Barrier-to-autointegration factor (BANF1) in Equus caballus

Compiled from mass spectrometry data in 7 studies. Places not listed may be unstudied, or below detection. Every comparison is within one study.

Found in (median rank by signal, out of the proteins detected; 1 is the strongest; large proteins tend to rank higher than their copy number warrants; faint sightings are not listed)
  endometrium	rank 320 of 2000 (1 study)
  articular cartilage	rank 390 of 3000 (1 study)
  superficial digital flexor tendon	rank 530 of 4600 (1 study)
  common digital extensor tendon	rank 530 of 3800 (1 study)
  deep digital flexor tendon	rank 560 of 3900 (1 study)
  yolk sac fluid	rank 310 of 660 (1 study)
  myofibroblasts	rank 990 of 3200 (1 study)
  left atrium	rank 1700 of 3800 (2 studies, 830 to 2500)
  right atrium	rank 1800 of 3900 (2 studies, 900 to 2700)
  left ventricle	rank 2000 of 3600 (2 studies, 1000 to 3000)
  right ventricle	rank 3000 of 4600 (1 study)